**Positive-ion lipids in cerebral cortex of aged (112-week) versus young (8-week) male C57BL/6J mice**

Cerebral cortex lipids from male C57BL/6J mice aged about two years (112 weeks) were compared with those of young adult mice (8 weeks) by reversed-phase LC-MS in positive ion mode. This mode covers phosphatidylcholines, sphingomyelins, lysophospholipids, glycerolipids, acylcarnitines and isoprenoid lipids such as dolichols.

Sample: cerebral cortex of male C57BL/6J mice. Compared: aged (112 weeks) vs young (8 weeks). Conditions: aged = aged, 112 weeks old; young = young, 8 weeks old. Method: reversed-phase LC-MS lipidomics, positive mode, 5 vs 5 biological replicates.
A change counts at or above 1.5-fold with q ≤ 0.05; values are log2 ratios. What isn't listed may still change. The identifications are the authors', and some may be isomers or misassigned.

Of 378 compounds compared, 43 were higher and 34 lower in “aged” than in “young”.

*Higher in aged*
Dolichol-17; +4.2, 5/5 agree
Dolichol-20; +4.2, 5/5 agree
Dolichol-18; +3.7, 5/5 agree
Dolichol-19; +3.4, 5/5 agree
DG O-38:3; +2.0, 5/5 agree
DG O-42:6; +2.0, 5/5 agree
DG O-36:3; +1.8, 5/5 agree
PC O-36:3; +1.8, 5/5 agree
LPC 23:1; +1.8, 5/5 agree
SM with a 25:1 acyl chain; +1.8, 5/5 agree
DG 37:1; +1.7, 5/5 agree
MG O-18:2; +1.6, 5/5 agree
LPC O-18:2; +1.4, 5/5 agree
DG O-40:6; +1.3, 5/5 agree
SM with a 25:2 acyl chain; +1.2, 5/5 agree
SM with a 23:1 acyl chain; +1.1, 5/5 agree
LPC 21:0; +1.1, 5/5 agree
DG 39:2; +1.1, 5/5 agree
SM 14:0;O2; +1.0, 5/5 agree
PC 32:4; +1.0, 5/5 agree
DG 39:1; +1.0, 5/5 agree
DG 44:5; +0.9, 5/5 agree
SM with a 15:0 acyl chain; +0.9, 5/5 agree
CAR 19:1; +0.9, 5/5 agree
DG 42:5; +0.9, 5/5 agree
DG 40:4; +0.8, 5/5 agree
PC 37:2; +0.8, 5/5 agree
DG 40:3; +0.8, 5/5 agree
DG O-36:1; +0.8, 5/5 agree
DG 36:1; +0.7, 5/5 agree
LPC 23:0; +0.7, 5/5 agree
CE 22:6; +0.7, 5/5 agree
SM 16:0;O2; +0.7, 5/5 agree
SM 18:1;O2/16:0; +0.7, 5/5 agree
DG O-40:4; +0.6, 5/5 agree
LPC 19:0; +0.6, 5/5 agree
PC 39:3; +0.6, 5/5 agree
CAR 13:1; +0.6, 5/5 agree
DG O-38:2; +0.6, 5/5 agree
SM with a 21:0 acyl chain; +0.6, 5/5 agree
SM with a 14:1 acyl chain; +0.6, 5/5 agree
PC 37:1; +0.6, 5/5 agree
DG 39:4; +0.6, 5/5 agree

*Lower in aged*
PC 38:0; -2.6, 5/5 agree
PC 40:0; -2.1, 5/5 agree
MG 24:1; -1.8, 5/5 agree
PC 44:1; -1.7, 5/5 agree
LPC 28:0; -1.4, 5/5 agree
DG 42:1; -1.4, 5/5 agree
DG 44:2; -1.3, 5/5 agree
LPC 26:0; -1.3, 5/5 agree
PC O-38:0; -1.2, 5/5 agree
PC 36:0; -1.2, 5/5 agree
PC 42:1; -1.2, 5/5 agree
PC O-36:0; -1.2, 5/5 agree
PC 42:0; -1.1, 5/5 agree
SM 22:0;O2; -1.1, 5/5 agree
PC 42:3; -1.0, 5/5 agree
CAR 22:5; -1.0, 5/5 agree
PC 44:6; -0.9, 5/5 agree
PC O-34:0; -0.8, 5/5 agree
CAR 18:3;OH; -0.8, 5/5 agree
Coenzyme Q6 or LPC 24:0; -0.8, 5/5 agree
TG 56:11; -0.8, 5/5 agree
TG 51:4; -0.7, 5/5 agree
PC 44:2; -0.7, 5/5 agree
PC 33:0; -0.7, 5/5 agree
CAR 18:3; -0.7, 5/5 agree
PC 37:0; -0.7, 5/5 agree
PC 31:1; -0.6, 5/5 agree
PC 39:8; -0.6, 5/5 agree
CAR 20:5; -0.6, 5/5 agree
DG 44:4; -0.6, 5/5 agree
PC 40:1; -0.6, 5/5 agree
TG 66:16; -0.6, 4/5 agree
TG 51:1; -0.6, 5/5 agree
TG 55:6; -0.6, 5/5 agree

Dolichols 17 to 20 show the largest increases in aged cortex (10.7- to 18.6-fold), in line with the long-known accumulation of dolichol in the aging brain. Several ether-linked diacylglycerols also rise, for example DG O-38:3 (4.1-fold) and DG O-36:3 (3.5-fold), while fully saturated phosphatidylcholines such as PC 38:0 and PC 40:0 fall. The aged mice were also considerably heavier than the young ones.